## Visceral adipose tissue proteome in severe obesity compared with non-obese adults

Visceral fat was sampled during bariatric surgery from adults with severe obesity. For comparison, visceral fat was taken from non-obese adults having elective abdominal surgery. Before surgery, the patients with obesity followed a four-week very low-calorie diet of 800 kcal per day, which the controls did not. The obese group was also mostly women, while the controls were more evenly split by sex.

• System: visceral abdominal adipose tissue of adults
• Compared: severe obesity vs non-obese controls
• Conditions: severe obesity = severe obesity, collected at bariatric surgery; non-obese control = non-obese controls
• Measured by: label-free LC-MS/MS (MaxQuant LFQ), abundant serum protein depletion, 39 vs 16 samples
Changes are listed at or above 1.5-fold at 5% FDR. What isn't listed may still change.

Of 1603 proteins compared, 44 were higher and 72 lower in “severe obesity” than in “non-obese control”.

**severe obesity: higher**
gene name,fold change
NQO1,3.7×
CES1,3.4×
CRYAB,3.4×
REEP5,2.3×
ITGA1,2.2×
HPX,2.2×
PGRMC2,2.2×
TRARG1,2.2×
JCHAIN,2.2×
HP,2.2×
PLIN4,2.1×
THBS1,2.1×
CACNA2D1,2×
GNG2,2×
UCHL1,2×
BGN,1.9×
F11R,1.9×
HLA-A,1.9×
C5,1.9×
A1BG,1.9×
ORM1,1.8×
CD163,1.8×
GGT5,1.8×
ANPEP,1.8×
DPT,1.8×
LAMP1,1.8×
NPTN,1.7×
ASPN,1.7×
APOL1,1.7×
MTURN,1.7×
RTN4,1.7×
RNASE1,1.7×
SOD3,1.7×
OGN,1.7×
POR,1.6×
FHL1,1.6×
M6PR,1.6×
LGALS1,1.6×
RCN3,1.6×
DAG1,1.6×
TF,1.6×
SNCG,1.5×
PIR,1.5×
GLRX,1.5×

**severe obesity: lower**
gene,fold change
PCK2,3.3×
DLAT,3.1×
FASN,3×
COL14A1,2.8×
S100A1,2.7×
PDHA1,2.5×
ACADS,2.3×
PC,2.2×
PCK1,2.2×
PDHB,2.2×
CA3,2.2×
ALDH6A1,2×
LDHD,2×
PPP1R1B,2×
PCYT2,2×
ECHDC3,1.9×
LETM1,1.9×
SLC25A1,1.9×
GPT,1.9×
ACLY,1.8×
ACADM,1.8×
NUMA1,1.8×
ACSL1,1.8×
SLC25A6,1.8×
ACOT1,1.8×
ECI1,1.8×
CS,1.8×
ACSS2,1.8×
SHMT2,1.8×
ECHS1,1.8×
CKB,1.7×
HMGN1,1.7×
ACO2,1.7×
ANXA8,1.7×
HNRNPA0,1.7×
UBAP2L,1.7×
ANXA3,1.7×
RPL6,1.7×
ADH1B,1.7×
RACK1,1.7×
HNRNPC,1.7×
NDUFV1,1.7×
ATP5MF,1.7×
PHB2,1.7×
PCCB,1.7×
PLCD1,1.6×
RPS14,1.6×
KGD4,1.6×
HADH,1.6×
SRSF4,1.6×
ALDH1A2,1.6×
SAFB,1.6×
OXCT1,1.6×
SHMT1,1.6×
ACADSB,1.6×
ECHDC1,1.6×
ACACB,1.6×
DECR1,1.6×
FGF1,1.6×
ACAA2,1.6×
UQCRC2,1.6×
OGDH,1.5×
ACY1,1.5×
ASS1,1.5×
ETFA,1.5×
AIFM1,1.5×
SUCLA2,1.5×
SUCLG1,1.5×
FGB,1.5×
CHMP4B,1.5×
RPL4,1.5×
CRAT,1.5×

Several groups of mitochondrial and lipogenic enzymes are lower in obesity. These include the pyruvate dehydrogenase subunits PDHA1, PDHB and DLAT, pyruvate carboxylase and both PEPCK isoforms, the de novo lipogenesis chain (SLC25A1, ACLY, ACSS2, FASN) and beta-oxidation enzymes such as ACADM and ACADS. Higher in obesity are NQO1, the macrophage marker CD163, acute-phase plasma proteins (haptoglobin, hemopexin, ORM1) and matrix proteoglycans such as biglycan, asporin and mimecan. Part of the fall in lipogenic enzymes may reflect the pre-operative calorie restriction rather than obesity itself.